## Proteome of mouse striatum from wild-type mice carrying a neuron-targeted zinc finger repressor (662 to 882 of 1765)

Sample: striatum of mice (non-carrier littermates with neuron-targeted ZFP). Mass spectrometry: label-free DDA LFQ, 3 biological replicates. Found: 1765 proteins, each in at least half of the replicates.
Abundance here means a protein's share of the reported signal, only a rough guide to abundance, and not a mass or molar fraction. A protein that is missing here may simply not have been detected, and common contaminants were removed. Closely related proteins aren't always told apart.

| rank | symbol | name | abundance (ppm) | detected in |
| --- | --- | --- | --- | --- |
| 662 | Ppp1cb | Serine/threonine-protein phosphatase PP1-beta catalytic subunit | 240 | 3/3 |
| 663 | Psat1 | Phosphoserine aminotransferase | 240 | 3/3 |
| 664 | Adam22 | Disintegrin and metalloproteinase domain-containing protein 22 | 240 | 3/3 |
| 665 | Map1s | Microtubule-associated protein 1S | 240 | 3/3 |
| 666 | Rpl3 | Large ribosomal subunit protein uL3 | 240 | 3/3 |
| 667 | Arpc4 | Actin-related protein 2/3 complex subunit 4 | 240 | 3/3 |
| 668 | Dctn1 | Dynactin subunit 1 | 240 | 3/3 |
| 669 | Ncdn | Neurochondrin | 240 | 3/3 |
| 670 | Dnajc6 | Auxilin | 240 | 3/3 |
| 671 | Rpl13a | Large ribosomal subunit protein uL13 | 240 | 3/3 |
| 672 | Rtcb | RNA-splicing ligase RtcB homolog | 240 | 3/3 |
| 673 | Pc | Pyruvate carboxylase, mitochondrial | 240 | 3/3 |
| 674 | Csnk2a1 | Casein kinase II subunit alpha | 240 | 3/3 |
| 675 | Ndufs7 | NADH dehydrogenase [ubiquinone] iron-sulfur protein 7, mitochondrial | 240 | 3/3 |
| 676 | Esd | S-formylglutathione hydrolase | 240 | 3/3 |
| 677 | Cap2 | Adenylyl cyclase-associated protein 2 | 230 | 3/3 |
| 678 | Hsp90b1 | Endoplasmin | 230 | 3/3 |
| 679 | Akr1a1 | Aldo-keto reductase family 1 member A1 | 230 | 3/3 |
| 680 | Lingo1 | Leucine-rich repeat and immunoglobulin-like domain-containing nogo receptor-interacting protein 1 | 230 | 3/3 |
| 681 | Pgm1 | Phosphoglucomutase-1 | 230 | 3/3 |
| 682 | Dnaja1 | DnaJ homolog subfamily A member 1 | 230 | 3/3 |
| 683 | Fam162a | Protein FAM162A | 230 | 3/3 |
| 684 | Capn2 | Calpain-2 catalytic subunit | 230 | 2/3 |
| 685 | Erp29 | Endoplasmic reticulum resident protein 29 | 230 | 3/3 |
| 686 | Sars1 | Serine--tRNA ligase, cytoplasmic | 230 | 3/3 |
| 687 | Npepps | Puromycin-sensitive aminopeptidase | 230 | 3/3 |
| 688 | Nrcam | Neuronal cell adhesion molecule | 230 | 3/3 |
| 689 | Mapre1 | Microtubule-associated protein RP/EB family member 1 | 230 | 3/3 |
| 690 | Numbl | Numb-like protein | 230 | 3/3 |
| 691 | Macroh2a1 | Core histone macro-H2A.1 | 230 | 3/3 |
| 692 | Aldh6a1 | Methylmalonate-semialdehyde/malonate-semialdehyde dehydrogenase [acylating], mitochondrial | 230 | 3/3 |
| 693 | Lrrc59 | Leucine-rich repeat-containing protein 59 | 230 | 3/3 |
| 694 | Actn4 | Alpha-actinin-4 | 230 | 3/3 |
| 695 | Cdk5 | Cyclin-dependent kinase 5 | 230 | 3/3 |
| 696 | Mrpl2 | Large ribosomal subunit protein uL2m | 230 | 2/3 |
| 697 | Cd200 | OX-2 membrane glycoprotein | 230 | 3/3 |
| 698 | Gnaq | Guanine nucleotide-binding protein G(q) subunit alpha | 230 | 3/3 |
| 699 | Hdgfl3 | Hepatoma-derived growth factor-related protein 3 | 230 | 3/3 |
| 700 | Actg1 | Actin, cytoplasmic 2 | 230 | 2/3 |
| 701 | Atic | Bifunctional purine biosynthesis protein ATIC | 220 | 3/3 |
| 702 | Rpl27 | Large ribosomal subunit protein eL27 | 220 | 3/3 |
| 703 | Cdc37 | Hsp90 co-chaperone Cdc37 | 220 | 3/3 |
| 704 | Rgs7 | Regulator of G-protein signaling 7 | 220 | 3/3 |
| 705 | Tbc1d10b | TBC1 domain family member 10B | 220 | 3/3 |
| 706 | Me2 | NAD-dependent malic enzyme, mitochondrial | 220 | 3/3 |
| 707 | Slc32a1 | Vesicular inhibitory amino acid transporter | 220 | 3/3 |
| 708 | Fth1 | Ferritin heavy chain | 220 | 3/3 |
| 709 | Ubxn6 | UBX domain-containing protein 6 | 220 | 3/3 |
| 710 | Map2k4 | Dual specificity mitogen-activated protein kinase kinase 4 | 220 | 3/3 |
| 711 | Nme2 | Nucleoside diphosphate kinase B | 220 | 3/3 |
| 712 | Ddx5 | Probable ATP-dependent RNA helicase DDX5 | 220 | 3/3 |
| 713 | Pdxp | Chronophin | 220 | 3/3 |
| 714 | Vps35 | Vacuolar protein sorting-associated protein 35 | 220 | 3/3 |
| 715 | Ogt | UDP-N-acetylglucosamine--peptide N-acetylglucosaminyltransferase 110 kDa subunit | 220 | 3/3 |
| 716 | Ap2s1 | AP-2 complex subunit sigma | 220 | 3/3 |
| 717 | Ganab | Neutral alpha-glucosidase AB | 220 | 3/3 |
| 718 | Pin1 | Peptidyl-prolyl cis-trans isomerase NIMA-interacting 1 | 220 | 3/3 |
| 719 | Atad1 | Outer mitochondrial transmembrane helix translocase | 220 | 3/3 |
| 720 | Naxe | NAD(P)H-hydrate epimerase | 220 | 3/3 |
| 721 | Aldh2 | Aldehyde dehydrogenase, mitochondrial | 220 | 3/3 |
| 722 | Trim2 | Tripartite motif-containing protein 2 | 220 | 3/3 |
| 723 | Pdia6 | Protein disulfide-isomerase A6 | 220 | 3/3 |
| 724 | Slc4a4 | Electrogenic sodium bicarbonate cotransporter 1 | 220 | 3/3 |
| 725 | Slc8a2 | Sodium/calcium exchanger 2 | 220 | 3/3 |
| 726 | Homer1 | Homer protein homolog 1 | 210 | 3/3 |
| 727 | Ctnnb1 | Catenin beta-1 | 210 | 3/3 |
| 728 | Syncrip | Heterogeneous nuclear ribonucleoprotein Q | 210 | 3/3 |
| 729 | Prkaca | cAMP-dependent protein kinase catalytic subunit alpha | 210 | 3/3 |
| 730 | Gpr158 | Metabotropic glycine receptor | 210 | 3/3 |
| 731 | Gsta4 | Glutathione S-transferase A4 | 210 | 3/3 |
| 732 | C2cd2l | Phospholipid transfer protein C2CD2L | 210 | 3/3 |
| 733 | Ppp1r9b | Neurabin-2 | 210 | 3/3 |
| 734 | Srsf1 | Serine/arginine-rich splicing factor 1 | 210 | 3/3 |
| 735 | Sod2 | Superoxide dismutase [Mn], mitochondrial | 210 | 3/3 |
| 736 | Eif3d | Eukaryotic translation initiation factor 3 subunit D | 210 | 3/3 |
| 737 | Chchd3 | MICOS complex subunit Mic19 | 210 | 3/3 |
| 738 | Mff | Mitochondrial fission factor | 210 | 3/3 |
| 739 | Celf2 | CUGBP Elav-like family member 2 | 210 | 3/3 |
| 740 | Rab5a | Ras-related protein Rab-5A | 210 | 3/3 |
| 741 | Agap2 | Arf-GAP with GTPase, ANK repeat and PH domain-containing protein 2 | 210 | 3/3 |
| 742 | Stx12 | Syntaxin-12 | 210 | 3/3 |
| 743 | Cmas | N-acylneuraminate cytidylyltransferase | 200 | 3/3 |
| 744 | Kctd16 | BTB/POZ domain-containing protein KCTD16 | 200 | 3/3 |
| 745 | Cand1 | Cullin-associated NEDD8-dissociated protein 1 | 200 | 3/3 |
| 746 | Ap3s1 | AP-3 complex subunit sigma-1 | 200 | 3/3 |
| 747 | Ndufa6 | NADH dehydrogenase [ubiquinone] 1 alpha subcomplex subunit 6 | 200 | 3/3 |
| 748 | Anxa6 | Annexin A6 | 200 | 3/3 |
| 749 | Fus | RNA-binding protein FUS | 200 | 3/3 |
| 750 | Pafah1b2 | Platelet-activating factor acetylhydrolase IB subunit alpha2 | 200 | 3/3 |
| 751 | Septin4 | Septin-4 | 200 | 3/3 |
| 752 | Map1lc3b | Microtubule-associated protein 1 light chain 3 beta | 200 | 3/3 |
| 753 | Prkcd | Protein kinase C delta type | 200 | 3/3 |
| 754 | Gprin1 | G protein-regulated inducer of neurite outgrowth 1 | 200 | 3/3 |
| 755 | Serbp1 | SERPINE1 mRNA-binding protein 1 | 200 | 2/3 |
| 756 | Rab11b/Rab11a | Ras-related protein Rab-11B | 200 | 3/3 |
| 757 | P4hb | Protein disulfide-isomerase | 200 | 3/3 |
| 758 | Cenpv | Centromere protein V | 200 | 3/3 |
| 759 | Klc1 | Kinesin light chain 1 | 200 | 3/3 |
| 760 | Strn | Striatin | 200 | 3/3 |
| 761 | Cbr3 | Carbonyl reductase [NADPH] 3 | 200 | 3/3 |
| 762 | Fbxl16 | F-box/LRR-repeat protein 16 | 200 | 3/3 |
| 763 | Gng3 | Guanine nucleotide-binding protein G(I)/G(S)/G(O) subunit gamma-3 | 200 | 3/3 |
| 764 | Rps16 | Small ribosomal subunit protein uS9 | 200 | 3/3 |
| 765 | Smpd3 | Sphingomyelin phosphodiesterase 3 | 200 | 3/3 |
| 766 | Psmb7 | Proteasome subunit beta type-7 | 200 | 3/3 |
| 767 | Myo18a | Unconventional myosin-XVIIIa | 200 | 3/3 |
| 768 | Septin9 | Septin-9 | 200 | 3/3 |
| 769 | Mal2 | Protein MAL2 | 200 | 3/3 |
| 770 | Hyou1 | Hypoxia up-regulated protein 1 | 200 | 3/3 |
| 771 | Cacng3 | Voltage-dependent calcium channel gamma-3 subunit | 200 | 3/3 |
| 772 | Pde10a | cAMP and cAMP-inhibited cGMP 3',5'-cyclic phosphodiesterase 10A | 200 | 3/3 |
| 773 | Arhgef2 | Rho guanine nucleotide exchange factor 2 | 200 | 3/3 |
| 774 | Rps17 | Small ribosomal subunit protein eS17 | 200 | 3/3 |
| 775 | Macf1 | Microtubule-actin cross-linking factor 1, isoforms 1/2/3/4 | 200 | 3/3 |
| 776 | Clasp2 | CLIP-associating protein 2 | 200 | 3/3 |
| 777 | Snx12 | Sorting nexin-12 | 200 | 3/3 |
| 778 | Cfl2 | Cofilin-2 | 190 | 2/3 |
| 779 | Msn | Moesin | 190 | 3/3 |
| 780 | Map7d1 | MAP7 domain-containing protein 1 | 190 | 3/3 |
| 781 | Gnaz | Guanine nucleotide-binding protein G(z) subunit alpha | 190 | 3/3 |
| 782 | Arfgap1 | ADP-ribosylation factor GTPase-activating protein 1 | 190 | 3/3 |
| 783 | Smap2 | Stromal membrane-associated protein 2 | 190 | 3/3 |
| 784 | Mtdh | Protein LYRIC | 190 | 3/3 |
| 785 | Idh2 | Isocitrate dehydrogenase [NADP], mitochondrial | 190 | 3/3 |
| 786 | Ppfia3 | Liprin-alpha-3 | 190 | 3/3 |
| 787 | Eci1 | Enoyl-CoA delta isomerase 1, mitochondrial | 190 | 3/3 |
| 788 | Apoo | MICOS complex subunit Mic26 | 190 | 3/3 |
| 789 | Camk2d | Calcium/calmodulin-dependent protein kinase type II subunit delta | 190 | 3/3 |
| 790 | Srsf2 | Serine/arginine-rich splicing factor 2 | 190 | 3/3 |
| 791 | Vcl | Vinculin | 190 | 3/3 |
| 792 | Kif21a | Kinesin-like protein KIF21A | 190 | 3/3 |
| 793 | Ptn | Pleiotrophin | 190 | 2/3 |
| 794 | Lgi1 | Leucine-rich glioma-inactivated protein 1 | 190 | 3/3 |
| 795 | Tln2 | Talin-2 | 190 | 3/3 |
| 796 | Actn2 | Alpha-actinin-2 | 190 | 3/3 |
| 797 | Ckap5 | Cytoskeleton-associated protein 5 | 190 | 3/3 |
| 798 | Ncor1 | Nuclear receptor corepressor 1 | 190 | 2/3 |
| 799 | Ppp1ca | Serine/threonine-protein phosphatase PP1-alpha catalytic subunit | 190 | 3/3 |
| 800 | Tf | Serotransferrin | 190 | 3/3 |
| 801 | Set | Protein SET | 190 | 3/3 |
| 802 | Ppme1 | Protein phosphatase methylesterase 1 | 190 | 3/3 |
| 803 | Aldh1b1 | Aldehyde dehydrogenase X, mitochondrial | 190 | 3/3 |
| 804 | Echs1 | Enoyl-CoA hydratase, mitochondrial | 190 | 3/3 |
| 805 | Gnai2 | Guanine nucleotide-binding protein G(i) subunit alpha-2 | 190 | 3/3 |
| 806 | Alcam | CD166 antigen | 190 | 3/3 |
| 807 | Vat1l | Synaptic vesicle membrane protein VAT-1 homolog-like | 190 | 3/3 |
| 808 | Shisa7 | Protein shisa-7 | 180 | 3/3 |
| 809 | Psmc2 | 26S proteasome regulatory subunit 7 | 180 | 3/3 |
| 810 | Bcr | Breakpoint cluster region protein | 180 | 3/3 |
| 811 | Vps4a | Vacuolar protein sorting-associated protein 4A | 180 | 3/3 |
| 812 | Acadl | Long-chain specific acyl-CoA dehydrogenase, mitochondrial | 180 | 3/3 |
| 813 | Ndufb10 | NADH dehydrogenase [ubiquinone] 1 beta subcomplex subunit 10 | 180 | 3/3 |
| 814 | Dync1li1 | Cytoplasmic dynein 1 light intermediate chain 1 | 180 | 3/3 |
| 815 | Dlg1 | Disks large homolog 1 | 180 | 3/3 |
| 816 | Rida | 2-iminobutanoate/2-iminopropanoate deaminase | 180 | 3/3 |
| 817 | Grin2b | Glutamate receptor ionotropic, NMDA 2B | 180 | 3/3 |
| 818 | Arpc2 | Actin-related protein 2/3 complex subunit 2 | 180 | 3/3 |
| 819 | Rps29 | Small ribosomal subunit protein uS14 | 180 | 2/3 |
| 820 | Ube2m | NEDD8-conjugating enzyme Ubc12 | 180 | 3/3 |
| 821 | Acaa2 | 3-ketoacyl-CoA thiolase, mitochondrial | 180 | 3/3 |
| 822 | Sh3bgrl3 | SH3 domain-binding glutamic acid-rich-like protein 3 | 180 | 3/3 |
| 823 | Dlg3 | Disks large homolog 3 | 180 | 3/3 |
| 824 | Itpka | Inositol-trisphosphate 3-kinase A | 180 | 3/3 |
| 825 | Akr1b1 | Aldo-keto reductase family 1 member B1 | 180 | 3/3 |
| 826 | Fbxo2 | F-box only protein 2 | 180 | 3/3 |
| 827 | Adk | Adenosine kinase | 180 | 3/3 |
| 828 | Psmc3 | 26S proteasome regulatory subunit 6A | 180 | 3/3 |
| 829 | Glod4 | Glyoxalase domain-containing protein 4 | 180 | 3/3 |
| 830 | Grm5 | Metabotropic glutamate receptor 5 | 180 | 3/3 |
| 831 | Shank2 | SH3 and multiple ankyrin repeat domains protein 2 | 180 | 3/3 |
| 832 | Pdia4 | Protein disulfide-isomerase A4 | 180 | 3/3 |
| 833 | Plppr4 | Phospholipid phosphatase-related protein type 4 | 180 | 3/3 |
| 834 | Endod1 | Endonuclease domain-containing 1 protein | 180 | 3/3 |
| 835 | Ppp1cc | Serine/threonine-protein phosphatase PP1-gamma catalytic subunit | 180 | 3/3 |
| 836 | Lmna | Prelamin-A/C | 180 | 3/3 |
| 837 | Gdap1l1 | Ganglioside-induced differentiation-associated protein 1-like 1 | 180 | 3/3 |
| 838 | Tra2b | Transformer-2 protein homolog beta | 180 | 2/3 |
| 839 | Psmb2 | Proteasome subunit beta type-2 | 180 | 3/3 |
| 840 | Hprt1 | Hypoxanthine-guanine phosphoribosyltransferase | 180 | 3/3 |
| 841 | Adh5 | Alcohol dehydrogenase class-3 | 180 | 3/3 |
| 842 | Pde2a | cGMP-dependent 3',5'-cyclic phosphodiesterase | 180 | 3/3 |
| 843 | Tardbp | TAR DNA-binding protein 43 | 180 | 3/3 |
| 844 | Epn1 | Epsin-1 | 180 | 3/3 |
| 845 | Tceal3 | Transcription elongation factor A protein-like 3 | 180 | 2/3 |
| 846 | Impa1 | Inositol monophosphatase 1 | 180 | 3/3 |
| 847 | Ndrg4 | Protein NDRG4 | 180 | 3/3 |
| 848 | C1qbp | Complement component 1 Q subcomponent-binding protein, mitochondrial | 180 | 3/3 |
| 849 | Mthfd1 | C-1-tetrahydrofolate synthase, cytoplasmic | 170 | 3/3 |
| 850 | Ndufb3 | NADH dehydrogenase [ubiquinone] 1 beta subcomplex subunit 3 | 170 | 3/3 |
| 851 | Psmd1 | 26S proteasome non-ATPase regulatory subunit 1 | 170 | 3/3 |
| 852 | Rps28 | Small ribosomal subunit protein eS28 | 170 | 3/3 |
| 853 | Rin1 | Ras and Rab interactor 1 | 170 | 3/3 |
| 854 | Arpp19 | cAMP-regulated phosphoprotein 19 | 170 | 3/3 |
| 855 | Pdap1 | 28 kDa heat- and acid-stable phosphoprotein | 170 | 3/3 |
| 856 | Btbd8 | BTB/POZ domain-containing protein 8 | 170 | 3/3 |
| 857 | Rbbp9 | Serine hydrolase RBBP9 | 170 | 3/3 |
| 858 | Ugp2 | UTP--glucose-1-phosphate uridylyltransferase | 170 | 3/3 |
| 859 | Cpne6 | Copine-6 | 170 | 3/3 |
| 860 | G3bp2 | Ras GTPase-activating protein-binding protein 2 | 170 | 3/3 |
| 861 | Srpk2 | SRSF protein kinase 2 | 170 | 3/3 |
| 862 | Git1 | ARF GTPase-activating protein GIT1 | 170 | 3/3 |
| 863 | Hibch | 3-hydroxyisobutyryl-CoA hydrolase, mitochondrial | 170 | 3/3 |
| 864 | Camk4 | Calcium/calmodulin-dependent protein kinase type IV | 170 | 3/3 |
| 865 | Dynlrb1 | Dynein light chain roadblock-type 1 | 170 | 3/3 |
| 866 | Rps7 | Small ribosomal subunit protein eS7 | 170 | 3/3 |
| 867 | Spr | Sepiapterin reductase | 170 | 3/3 |
| 868 | Nono | Non-POU domain-containing octamer-binding protein | 170 | 3/3 |
| 869 | Auh | Methylglutaconyl-CoA hydratase, mitochondrial | 170 | 3/3 |
| 870 | Mapk3 | Mitogen-activated protein kinase 3 | 170 | 3/3 |
| 871 | Glrx3 | Glutaredoxin-3 | 170 | 3/3 |
| 872 | Sec22b | Vesicle-trafficking protein SEC22b | 170 | 3/3 |
| 873 | Sbf1 | Myotubularin-related protein 5 | 170 | 3/3 |
| 874 | Rab10 | Ras-related protein Rab-10 | 170 | 3/3 |
| 875 | Ncam2 | Neural cell adhesion molecule 2 | 170 | 3/3 |
| 876 | Mecp2 | Methyl-CpG-binding protein 2 | 170 | 3/3 |
| 877 | Cadm4 | Cell adhesion molecule 4 | 170 | 3/3 |
| 878 | Psmb6 | Proteasome subunit beta type-6 | 170 | 3/3 |
| 879 | Hp1bp3 | Heterochromatin protein 1-binding protein 3 | 170 | 3/3 |
| 880 | Cndp2 | Cytosolic non-specific dipeptidase | 160 | 3/3 |
| 881 | Picalm | Phosphatidylinositol-binding clathrin assembly protein | 160 | 3/3 |
| 882 | Pacs1 | Phosphofurin acidic cluster sorting protein 1 | 160 | 3/3 |